**Mycobacterium tuberculosis Conserved protein TB9.4 (TB9.4)**

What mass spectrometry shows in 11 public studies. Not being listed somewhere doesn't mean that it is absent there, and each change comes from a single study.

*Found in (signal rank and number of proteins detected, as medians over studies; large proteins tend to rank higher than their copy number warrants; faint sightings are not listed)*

• cultured cells: no. 220 of 2100 (10 studies, middle half 170 to 380)

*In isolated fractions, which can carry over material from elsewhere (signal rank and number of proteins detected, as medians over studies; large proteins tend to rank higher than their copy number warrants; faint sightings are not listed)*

• cultured cells, culture medium: no. 100 of 760 (2 studies, 22 to 190)

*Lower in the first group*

• culture filtrate of Mycobacterium tuberculosis clinical isolate S169 cultures; acid stress pH 4.5 vs pH 6.5: 1.7-fold (n=3)